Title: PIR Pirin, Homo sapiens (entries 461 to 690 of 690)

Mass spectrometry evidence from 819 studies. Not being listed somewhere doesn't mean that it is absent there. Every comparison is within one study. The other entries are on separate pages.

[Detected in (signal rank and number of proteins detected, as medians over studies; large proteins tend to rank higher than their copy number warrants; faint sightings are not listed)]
• AGS cells  #3400 of 5200 (2 studies, 3300 to 3400)
• pancreatic cancer cells  #3900 of 7000 (2 studies, 3300 to 4500)
• BJ-5ta cells  #3800 of 6400 (1 study)
• HCCLM3 cells  #3600 of 5800 (1 study)
• OECM-1 cells  #3900 of 6700 (1 study)
• SIG-M5 cells  #3600 of 5800 (1 study)
• iPSC-derived neural cells  #4400 of 8300 (1 study)
• kidney tubular epithelial cells  #4600 of 9200 (1 study)
• dentate gyrus  #3400 of 4900 (1 study)
• MD55A3 cells  #4300 of 7700 (1 study)
• T cells  #3500 of 5300 (2 studies, 3400 to 3700)
• HUVEC-CS cells  #3800 of 5900 (1 study)
• cholangiocytes  #4300 of 7500 (1 study)
• neurons  #3700 of 5800 (1 study)
• liver metastasis  #4200 of 7000 (1 study)
• iPSC-derived neurons  #4300 of 7500 (4 studies, 2700 to 5700)
• placenta barrier model  #4200 of 7000 (1 study)
• kidney cortex  #3900 of 6200 (1 study)
• HT-1080 cells  #4500 of 8200 (3 studies, 2800 to 5600)
• iPSC-derived dopaminergic neurons  #4700 of 8800 (1 study)
• trophectoderm-like cells  #4700 of 8600 (1 study)
• osteosarcoma cells  #4300 of 7100 (1 study)
• osteoblasts  #4300 of 7100 (1 study)
• CD8+ CAR-T cells  #4100 of 6400 (1 study)
• giant cell tumor of bone cells  #4300 of 7000 (1 study)
• mobilized peripheral blood CD34+ cells  #4700 of 8300 (1 study)
• SNU-C5 cells  #4600 of 8000 (1 study)
• SNU-C5 cells (Homo sapiens with Escherichia coli)  #4900 of 9100 (1 study)
• CD34+ hematopoietic stem/progenitor cells  #4400 of 7000 (1 study)
• MRC-5 cells  #4000 of 5900 (1 study)
• colorectal tumor  #5300 of 10000 (1 study)
• NB4 cells  #4100 of 6000 (1 study)
• 2-cell embryo  #4200 of 6100 (1 study)
• hippocampal graft (Homo sapiens with Mus musculus)  #4700 of 7600 (1 study)
• TIG-3 cells  #4500 of 6700 (1 study)
• LM2 cells  #4800 of 7400 (1 study)
• foreskin fibroblasts  #4700 of 7200 (1 study)
• hESC-derived organoids  #4700 of 7200 (1 study)
• Flp-In T-REx 293 cells  #5200 of 8300 (1 study)
• transplanted colon organoids  #4600 of 6700 (1 study)
• iPSC-derived neuronal cells  #5100 of 7600 (1 study)
• lymphoma cell lines  #5700 of 9100 (1 study)
• T-REx-293 cells  #5700 of 8900 (1 study)

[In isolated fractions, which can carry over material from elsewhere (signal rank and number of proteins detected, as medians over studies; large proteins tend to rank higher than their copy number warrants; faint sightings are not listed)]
• lung cancer cell lines, culture medium  #620 of 4100 (1 study)
• SW480 cells, culture medium  #710 of 5100 (1 study)
• glioblastoma cells, culture medium  #590 of 2300 (1 study)
• LS1034 cells, culture medium  #1000 of 5700 (1 study)
• 3D bone model, culture medium  #670 of 2300 (1 study)
• hippocampus, lysis buffer extract  #940 of 4300 (1 study)
• HEK293F cells, cytosol  #810 of 2900 (1 study)
• HUVEC, culture medium  #870 of 3100 (1 study)
• hippocampus, RIPA buffer extract  #1100 of 4200 (1 study)
• IMR-90 cells, soluble fraction  #1600 of 7100 (1 study)
• spinal cord, synaptoneurosomes  #1500 of 5500 (1 study)
• HEK293F cells, cytoplasm  #1500 of 5700 (1 study)
• Huh7 cells, cytoplasm  #1500 of 5700 (1 study)
• fibroblasts, cytosol  #1600 of 6100 (1 study)
• fibroblasts, cytosol (Homo sapiens with Murine respirovirus)  #1800 of 5900 (1 study)
• engineered vascular tissue, ECM-enriched extract (guanidine)  #2100 of 7800 (1 study)

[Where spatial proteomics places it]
• cytosol  U2OS cells, HEK293 cells, SGBS adipocytes, SGBS preadipocytes, HaCaT cells, A549 cells

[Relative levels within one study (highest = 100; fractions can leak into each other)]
• skin cancer cell lines 100, autonomic ganglia cancer cell lines 82, esophagus cancer cell lines 44, prostate cancer cell lines 41, down to pleura cancer cell lines 16
• HCC1419 cells 100, T47D cells 71, CAL-51 cells 68, BT-20 cells 68, down to HCC1143 cells 45
• HCC1937 cells 100, SUM185PE cells 61, MDA-MB-468 cells 58, HCC2157 cells 45, down to HCC1599 cells 32
• liver sinusoidal endothelial cells 100, hepatocytes 88, hepatic stellate cells 17
• HT-29 cells 100, induced pluripotent stem cells 83, RKO cells 20
• embryonic stem cells 100, embryoid bodies 64, foreskin fibroblasts 39
• embryonic stem cells 100, embryoid bodies 61, foreskin fibroblasts 53
• SET-2 cells 100, U-937 cells 32, SKM-1 cells 22, RS4;11 cells 17, down to THP-1 cells 1
• SH-4 cells 100, SK-MEL-3 cells 41, SK-MEL-1 cells 37, G-361 cells 28, down to RPMI-7951 cells 8
• BE-13 cells 100, PEER cells 95, CCRF-CEM cells 85, Kasumi-2 cells 82, down to MHH-CALL-3 cells 6
• COR-L24 cells 100, TT cells 15, KYSE-270 cells 7, SU.86.86 cells 5
• HUVEC 100, induced pluripotent stem cells 31, iPSC-derived endothelial cells 24
• SK-N-AS cells 100, CAL-33 cells 99, HEK293T cells 25, Jurkat cells 2
• PLC/PRF/5 cells 100, Huh7 cells 35, SNU-387 cells 33, HuH-6 cells 28, down to Hep3B cells 6
• NCI-H2030 cells 100, SK-MEL-2 cells 82, A431 cells 38, MCF7 cells 20, down to SK-MEL-147 cells 4
• lung cancer cell lines culture medium 100, colorectal cancer cell lines culture medium 48, cancer-associated fibroblasts culture medium 45, pancreatic cancer cell lines culture medium 35
• HPAC cells 100, PANC-1 cells 84, SW1990 cells 59, Panc 10.05 cells 43, down to AsPC-1 cells 7
• GAMG cells 100, A549 cells 97, HEK293 cells 26, MCF7 cells 25, down to Jurkat cells 1
• PLC/PRF/5 cells 100, Huh7 cells 36, SNU-387 cells 33, Huh-6 cells 28, down to Hep3B cells 6
• NCI-H1437 cells culture medium 100, NCI-H23 cells culture medium 38, NCI-H1975 cells culture medium 16
• JHOC-5 cells 100, SK-OV-3 cells 54, IGROV1 cells 46, A2780 cells 28, down to NIH:OVCAR-3 cells 12
• fractions of neural stem cells: cytosol 100, whole 88, nucleus 33
• NOMO-1 cells 100, MOLM-16 cells 75, K562 cells 24

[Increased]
• 22Rv1 prostate cancer cells vs benign RWPE-1 cells, both in MEM — human 22Rv1 prostate cancer cells vs human RWPE-1 benign prostate epithelial cells — 2.4x (n=3)
• auranofin vs untreated control — human A375 melanoma cells — 1.6x (n=3)
• riboflavin-deficient vs 1 µM riboflavin medium, 144 h — human A375 melanoma cells — 1.6x (n=5)
• doxycycline-induced EWSR1-FLI1 knockdown vs untreated — human A673 Ewing sarcoma cells with doxycycline-inducible EWSR1-FLI1 shRNA — 1.5x (n=3)
• osteogenic induction for 14 days vs growth medium (day 0), control shRNA cells — human ASC/TERT1 adipose-derived mesenchymal stem cells carrying a control shRNA vector — 1.8x (n=3)
• EBV infection (2 days) vs uninfected — primary B cells isolated from human peripheral blood and cultured — 2x (n=3)
• EBV infection (4 days) vs uninfected — primary B cells isolated from human peripheral blood and cultured — 5x (n=3)
• EBV infection (7 days) vs uninfected — primary B cells isolated from human peripheral blood and cultured — 7.2x (n=3)
• EBV infection (14 days) vs uninfected — primary B cells isolated from human peripheral blood and cultured — 11x (n=3)
• EBV infection (28 days) vs uninfected — primary B cells isolated from human peripheral blood and cultured — 15x (n=3)
• c9+FTLD-TDP vs healthy control — brain tissue from human donors — 1.8x (n=10)
• 20 µM E2 vs untreated — human BT474 breast cancer cells — 1.7x (n=4)
• 3D culture vs 2D culture — human C3A hepatocellular carcinoma cells — 1.6x (n=3)
• SARS-CoV-2 infection (24 h) vs mock — human Calu-3 cells — 2.5x (n=3)
• hESC-macrophage engraftment vs no macrophages, day 3 — engineered cardiac microtissues from human embryonic stem cell-derived cardiomyocytes and fibroblasts — 1.8x (n=7)
• PCM554 vs control — human colon cancer epithelial cells in culture — 1.6x (n=3)
• covalent PIN1 inhibitor CL41 vs DMSO — cultured human cells — 1.9x (n=2)
• covalent PIN1 inhibitor CL71 vs DMSO — cultured human cells — 2x (n=2)
• covalent PIN1 inhibitor CL74 vs DMSO — cultured human cells — 1.9x (n=2)
• conversion into adipocyte-like cells vs non-converted fibroblasts — normal human dermal fibroblasts cultured in vitro — 4.8x (n=6)
• 30 days of differentiation vs undifferentiated stem cells — human neocortex-derived neuroepithelial stem cell cultures — 2.9x (n=3)
• 60 days of differentiation vs undifferentiated stem cells — human neocortex-derived neuroepithelial stem cell cultures — 2.5x (n=3)
• 90 days of differentiation vs undifferentiated stem cells — human neocortex-derived neuroepithelial stem cell cultures — 3.1x (n=3)
• 120 days of differentiation vs undifferentiated stem cells — human neocortex-derived neuroepithelial stem cell cultures — 3.1x (n=2)
• rosiglitazone vs solvent control — adipocytes differentiated in culture from stromal vascular fraction cells of human subcutaneous adipose tissue — 3.2x (n=7)
• CDDO-Me vs untreated — parental human NCI-H1299 lung adenocarcinoma cells — 1.7x (n=3)
• CDDO-Me vs untreated, in uninduced ZNF746 line — human NCI-H1299 lung adenocarcinoma cells with doxycycline-inducible ZNF746 — 1.8x (n=3)
• CDDO-Me vs no CDDO-Me, with doxycycline-induced ZNF746 — human NCI-H1299 lung adenocarcinoma cells with doxycycline-inducible ZNF746 — 1.6x (n=3)
• gefitinib-resistant HCC827/GR vs parental HCC827 — human HCC827 lung adenocarcinoma cells — 1.8x (n=3)
• auranofin vs untreated control — human HCT116 colorectal carcinoma cells — 2x (n=3)
• chronic heat stress 39 °C for 4 days vs 37 °C, Hsp90α knockout — human HEK293T cells — 2x (n=3)
• chronic heat stress 39 °C for 4 days vs 37 °C, Hsp90β knockout — human HEK293T cells — 1.5x (n=3)
• HNF4A DNA-binding domain deletion vs wild type, at day 16 — immature hepatocytes (day 16 of differentiation) derived from human embryonic stem cells — 2.2x (n=4)
• RSL3 vs vehicle (DMSO) — human HT-1080 fibrosarcoma cells — 1.4x (n=3)
• Inflachromene (5 days) vs untreated — proliferative early-passage human IMR90 lung fibroblasts — 3.6x (n=3)
• serum starvation (0.01% FBS, 1 day) vs complete medium — proliferative early-passage human IMR90 lung fibroblasts — 2.9x (n=3)
• induced hepatocytes vs iPSCs, both control — induced hepatocytes differentiated from human iPSCs in culture vs human induced pluripotent stem cells — 1.8x (n=5)
• iPSC 201B7 vs parental dermal fibroblasts — human induced pluripotent stem cells 201B7 vs human dermal fibroblasts HDF1388 in culture — 3.6x (n=3)
• day 1 vs day 0 of doxycycline-induced NGN3 differentiation — human NGN3-inducible iPSC-derived neurons (NGN3m line) differentiated in culture — 1.8x (n=3)
• hepatocellular carcinoma vs intrahepatic cholangiocarcinoma on normal liver — fresh-frozen tumour tissue from patients with liver or bile duct cancers — 6.9x (n=6)
• LNCaP prostate cancer cells vs benign RWPE-1 cells, both in MEM — human LNCaP prostate cancer cells vs human RWPE-1 benign prostate epithelial cells — 4.7x (n=3)
• day 10 vs day 1 of differentiation, with IGF1 — primary human myotubes differentiated in culture from skeletal muscle myoblasts in serum-free medium — 1.9x (n=4)
• day 120 vs day 40 in hSYN1::dTomato+ neurons — hSYN1::dTomato-positive cells FACS-sorted from telencephalic organoids grown from human H9 dual reporter stem cells — 1.5x (n=3)
• sotorasib (3 days) vs DMSO — human pancreatic ductal adenocarcinoma cells — 1.6x (n=3)
• day 59 duct-like organoids vs day 13 pancreatic progenitors — pancreatic cells differentiated in vitro from human embryonic stem cell line HUES8 — 3.1x (n=3)
• PC3 prostate cancer cells vs benign RWPE-1 cells, both in MEM — human PC3 prostate cancer cells vs human RWPE-1 benign prostate epithelial cells — 3x (n=3)
• day 18 vs day 0 of neuronal induction, 2D culture — human ReNcell neural stem cells differentiated into neurons — 1.5x (n=2)
• CTCF degradation by IAA (24 h) vs untreated — human SEM B-cell acute lymphoblastic leukemia cells carrying an auxin-inducible degron on CTCF — 1.5x (n=3)
• CTCF degradation by IAA (48 h) vs untreated — human SEM B-cell acute lymphoblastic leukemia cells carrying an auxin-inducible degron on CTCF — 1.8x (n=3)
• differentiation for 10 days vs undifferentiated, wild type — human SH-SY5Y neuroblastoma cells — 1.8x (n=3)
• CDS2 knockout vs control sgRNA — human SK-MEL-2 melanoma cells — 1.5x (n=4)
• CPSF6 knockdown vs non-silencing control, both at 37 °C — human U-2 OS osteosarcoma cells — 1.5x (n=4)
• severe obesity vs non-obese controls — visceral abdominal adipose tissue of adults — 1.5x (n=16)

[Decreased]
• PeS-9 (4 µM, 4 h) vs DMSO vehicle — human 22Rv1 prostate cancer cells — 1.9x (n=3)
• triple-negative breast tumor vs matched adjacent non-tumor tissue — surgically resected breast tissue from patients with triple-negative breast cancer — 1.8x (n=9)
• neurons vs neural progenitor cells — cortical neurons differentiated from human induced pluripotent stem cells vs neural progenitor cells differentiated from human induced pluripotent stem cells — quantified only in NPC (n=6)
• embryoid body differentiation vs undifferentiated stem cells — embryoid bodies differentiated from human H9 embryonic stem cells vs human H9 embryonic stem cells — 1.5x (n=3)
• embryoid body differentiation vs undifferentiated stem cells — embryoid bodies differentiated from human HS980 embryonic stem cells vs human HS980 embryonic stem cells — 1.7x (n=3)
• DAP5 shRNA knockdown vs non-targeting shRNA — human H9 embryonic stem cells grown on Matrigel after passage on mouse feeder fibroblasts — 2.3x (n=4)
• toxic epidermal necrolysis vs healthy skin — pan-cytokeratin-positive keratinocytes laser-microdissected from FFPE skin biopsies of people — 2.1x (n=5)
• hypoxia (1% O2, 1 week) vs normoxia (21% O2) — human HEK293 wild-type cells — 2.7x (n=3)
• chronic heat stress 39 °C for 1 day vs 37 °C, wild type — human HEK293T cells — 1.5x (n=3)
• NDUFS2 knockout vs wild type — human HEK293T cells — 1.6x (n=3)
• PNPLA3-I148M vs wild-type PNPLA3 — human Hep3B hepatoma cells with endogenous PNPLA3 (HiBiT-tagged) — 1.4x (n=8)
• PNPLA3-I148M vs wild-type PNPLA3, both treated with oleic acid for 16 h — human Hep3B hepatoma cells with endogenous PNPLA3 (HiBiT-tagged) — 1.4x (n=8)
• high-dose deoxynivalenol vs DMSO vehicle — differentiated human HepaRG hepatocyte-like cells — 1.8x (n=4)
• NCGC-6782 (1 µM, 24 h) vs DMSO — human HT-1080 cells — 1.9x (n=4)
• Ngn2-induced neurons (18 days) vs hiPSCs — human hiPSC-derived Ngn2-induced neurons vs human hiPSCs — 1.7x (n=2)
• day 4 vs day 0 of neuronal differentiation — H9 human embryonic stem cells differentiating into induced neurons by NGN2 induction — 1.3x (n=2)
• day 6 vs day 0 of neuronal differentiation — H9 human embryonic stem cells differentiating into induced neurons by NGN2 induction — 1.7x (n=2)
• day 10 vs day 0 of neuronal differentiation — H9 human embryonic stem cells differentiating into induced neurons by NGN2 induction — 1.3x (n=2)
• day 12 vs day 0 of neuronal differentiation — H9 human embryonic stem cells differentiating into induced neurons by NGN2 induction — 1.5x (n=2)
• day 7 of neuronal induction vs undifferentiated iPSCs — human iPSC-derived cells carrying doxycycline-inducible NGN2, cultured feeder-free — 1.7x (n=3)
• day 14 of neuronal induction vs undifferentiated iPSCs — human iPSC-derived cells carrying doxycycline-inducible NGN2, cultured feeder-free — 2.8x (n=3)
• day 60 vs day 5 of maturation, wild type — human iPSC-derived cardiomyocytes — quantified only in WT day 5 (n=3)
• day 60 vs day 5 of maturation, cTnC D65A mutant — human iPSC-derived cardiomyocytes — quantified only in D65A day 5 (n=3)
• day 17 of differentiation vs day 0 — human induced pluripotent stem cells differentiated into keratinocytes in culture — 1.6x (n=5)
• day 3 of neuronal differentiation vs undifferentiated iPSCs — human KOLF2.1J iPSCs differentiated into neurons in culture — 2.2x (n=5)
• day 7 of neuronal differentiation vs undifferentiated iPSCs — human KOLF2.1J iPSCs differentiated into neurons in culture — 5.3x (n=5)
• day 10 of neuronal differentiation vs undifferentiated iPSCs — human KOLF2.1J iPSCs differentiated into neurons in culture — 6.5x (n=5)
• day 14 of neuronal differentiation vs undifferentiated iPSCs — human KOLF2.1J iPSCs differentiated into neurons in culture — 4.5x (n=5); this study has 2 more such comparisons
• day 5 vs day 0 of doxycycline-induced NGN3 differentiation — human NGN3-inducible iPSC-derived neurons (NGN3m line) differentiated in culture — quantified only in Day 0 (n=3)
• day 5 vs day 3 of doxycycline-induced NGN3 differentiation — human NGN3-inducible iPSC-derived neurons (NGN3m line) differentiated in culture — quantified only in Day 3 (n=3)
• day 4 of differentiation vs day 0 iPSCs — human Ff-I01 iPSCs differentiated into hepatocyte-like cells in 2D culture — 1.4x (n=2)
• day 7 of differentiation vs day 0 iPSCs — human Ff-I01 iPSCs differentiated into hepatocyte-like cells in 2D culture — 3.2x (n=3)
• day 9 of differentiation vs day 0 iPSCs — human Ff-I01 iPSCs differentiated into hepatocyte-like cells in 2D culture — 3.4x (n=3)
• day 11 of differentiation vs day 0 iPSCs — human Ff-I01 iPSCs differentiated into hepatocyte-like cells in 2D culture — 3.7x (n=3); this study has 3 more such comparisons
• erdafitinib-resistant vs parental — human JMSU1 bladder cancer cells — 1.8x (n=3)
• chronic BRAF-inhibitor resistant vs parental, both DMSO-treated — human K029A melanoma cells — 4.2x (n=3)
• imatinib-resistant ImR vs parental K562, both drug-free — human K562 chronic myeloid leukemia cells and their imatinib-resistant derivative ImR — 1.8x (n=4)
• TGF-β1 (10 days) vs untreated — human MCF10A cells — 1.7x (n=2)
• WEHI-092 (10 µM, 24 h) vs DMSO — human MDA-MB-231 breast cancer cells — 1.8x (n=5)
• WEHI-092 (24 h) vs DMSO — human MDA-MB-231 breast cancer cells — 1.8x (n=5)
• JPH203 vs untreated — human MIA PaCa-2 pancreatic cancer cells — 1.3x (n=3)
• PMA (96 h) vs untreated — human MO3.13 oligodendroglial cell line — 1.5x (n=3)
• PMA vs untreated — human MO3.13 oligodendroglial cell line — 2x (n=3)
• 5 uM brequinar (24 h) vs DMSO — human PaTu-8902 pancreatic cancer cells — 1.8x (n=3)
• 500 nM brequinar (7 days) vs DMSO — human PaTu-8902 pancreatic cancer cells — 1.8x (n=3)
• 5 uM brequinar (7 days) vs DMSO — human PaTu-8902 pancreatic cancer cells — 1.7x (n=3)
• STAU1 knockdown vs control — human RD embryonal rhabdomyosarcoma cells — 1.5x (n=3)
• 48 h after enzymatic dissociation vs undissociated monolayer — human induced pluripotent stem cell-derived retinal pigment epithelium monolayers — 1.7x (n=3)
• palbociclib 6 days vs 2 days — human RPE1 cells arrested in G1 with palbociclib — 1.7x (n=3)
• enlarged cells vs contact-inhibited cells, both in palbociclib for 6 days — human RPE1 cells arrested in G1 with palbociclib — 1.4x (n=3)
• differentiated vs undifferentiated, wild type — human SH-SY5Y neuroblastoma cells — 2.8x (n=3)
• retinoic acid in 10% FBS for 6 days vs undifferentiated — human SH-SY5Y neuroblastoma cells — 1.6x (n=3)
• 2 days after wounding vs 1 day after wounding — full-thickness skin biopsies from leg wounds of healthy older adults — 2x (n=14)
• 7 days after wounding vs 1 day after wounding — full-thickness skin biopsies from leg wounds of healthy older adults — 2.2x (n=14)
• 500 nM decitabine vs untreated — human SKOV3-IP1 ovarian cancer cells — 1.6x (n=3)
• MZ1-resistant vs parental — human SUM159 breast cancer cells — 1.5x (n=4)
• temozolomide for 21 days vs untreated — human U251 glioblastoma cells under continuous temozolomide treatment — 1.6x (n=5)
• 1 mM glyoxal (48 h) vs untreated — primary human umbilical vein endothelial cells (HUVEC) — 1.7x (n=4)
• 1 mM glyoxal (48 h) vs untreated — primary human umbilical vein endothelial cells (HUVEC) cultured in vitro — 1.6x (n=4)
• TBXT-inhibiting DARPin D4 vs control DARPin E3_5, both with non-targeting sgRNA — human UM-Chor1 chordoma cells expressing Cas9 — 1.9x (n=3)
• TBXT-inhibiting DARPin D4 vs control DARPin E3_5, both with IGFBP3 knockout — human UM-Chor1 chordoma cells expressing Cas9 — 1.7x (n=3)
• fibroid vs myometrium — uterine fibroid tissue from women undergoing surgery vs uterine myometrium tissue from women undergoing surgery for uterine fibroids — 1.5x (n=39)
• TA shRNA knockdown vs no knockdown, both with doxycycline for 9 days — human WaGa Merkel cell carcinoma cells — quantified only in control (n=3)

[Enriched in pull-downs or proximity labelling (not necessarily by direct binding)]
• FLAG-AK2 pull-down vs empty vector pull-down, both SDA crosslinked in cells — anti-FLAG pull-downs from human 293 cells transfected with FLAG-AK2 vs anti-FLAG pull-downs from human 293 cells transfected with empty vector — 2.8x (n=3)
• APEX2-ULK1 vs APEX2 alone, both with non-targeting siRNA — APEX2 proximity-labelling streptavidin pull-downs from human HEK293 Flp-In T-REx cells — quantified only in APEX2-ULK1, control siRNA (n=3)
• APEX2-ULK1 vs APEX2 alone, both with FIP200 siRNA — APEX2 proximity-labelling streptavidin pull-downs from human HEK293 Flp-In T-REx cells — 3x (n=3)
• APEX2-ULK1 wild type vs APEX2 alone, both tethered to mitochondria — APEX2 proximity-labelling streptavidin pull-downs from human U2OS Flp-In T-REx cells expressing mitochondria-anchored FRB-FIS1 — quantified only in ULK1 wild-type (n=3)

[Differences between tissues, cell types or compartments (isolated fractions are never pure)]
• density fraction 4 (endo-lysosomal-enriched EVs) vs fraction 1 (plasma membrane-enriched EVs) — extracellular vesicles isolated by density gradient from postmortem brain tissue of individuals with Alzheimer's disease — 2.1x lower (n=8)
• density fraction 7 (mitochondria-enriched EVs) vs fraction 4 (endo-lysosomal-enriched EVs) — extracellular vesicles isolated by density gradient from postmortem brain tissue of individuals with Alzheimer's disease — 1.7x lower (n=8)
• isolated cerebral vessels vs bulk cortical tissue — cortical brain tissue of healthy adult humans — 7.6x lower (n=4)
• cultured fibroblasts vs cultured keratinocytes — Homo sapiens — 4.7x lower (n=5)
• FOXJ1-positive vs FOXJ1-negative epithelium — laser-microdissected epithelial cells from human fallopian tube lesions and high-grade serous carcinoma — 1.7x higher (n=25)
• fibroblasts vs iPSCs — Homo sapiens — 1.6x lower (n=3)
• foreskin fibroblasts vs H9 embryonic stem cells — Homo sapiens — 2.5x lower (n=3)
• foreskin fibroblasts vs HS980 embryonic stem cells — Homo sapiens — 1.9x lower (n=3)
• immortalized HCMEC/D3 cells vs primary HBMVEC — Homo sapiens — 2.3x lower (n=3)
• HCT116 vs HCT15 cells, both with BSA vehicle — Homo sapiens — 3.2x higher (n=6)
• nuclear fraction vs cytoplasmic fraction — Homo sapiens HEK293F cells — 2.3x lower (n=4)
• HepG2 cells vs PH5CH hepatocytes — Homo sapiens — 1.7x lower (n=3)
• Huh-7 Lunet hepatoma cells vs HEK293 cells — Homo sapiens — 2.9x higher (n=4)
• HUVECs vs iPSCs — Homo sapiens — 3.2x higher (n=3)
• hiPS cells vs HEK293 cells, both carrying inducible KRAB-dCas9 — Homo sapiens — 5.8x higher (n=3)
• nucleus vs whole cell input — human neural stem cells — 2.4x lower (n=4)
• nucleus vs cytosol — human neural stem cells — 2.8x lower (n=4)
• hSYN1::dTomato+ neurons vs SOX2::EGFP+ progenitors at day 40 — Homo sapiens — 1.5x lower (n=3)
• hSYN1::dTomato+ neurons vs SOX2::EGFP+ progenitors at day 60 — Homo sapiens — 1.7x lower (n=3)
• hSYN1::dTomato+ neurons vs SOX2::EGFP+ progenitors at day 90 — Homo sapiens — 2.2x lower (n=3)
• hSYN1::dTomato+ neurons vs SOX2::EGFP+ progenitors at day 120 — Homo sapiens — 1.7x lower (n=3)
• islets vs exocrine tissue, non-pregnant — Homo sapiens — 3.1x higher (n=6)
• PC3 vs 22RV1 cells, both vehicle controls in full medium — Homo sapiens — 3.3x lower (n=2)
• RKO cells vs iPSCs — Homo sapiens — 4.2x lower (n=3)
• small extracellular vesicles vs cell lysate — human SW620 colorectal cancer cells — 2.5x higher (n=3)
• large extracellular vesicles vs cell lysate — human SW620 colorectal cancer cells — 3.1x higher (n=3)
• small membrane-bound remnants vs cell lysate — human SW620 colorectal cancer cells — 2.2x higher (n=3)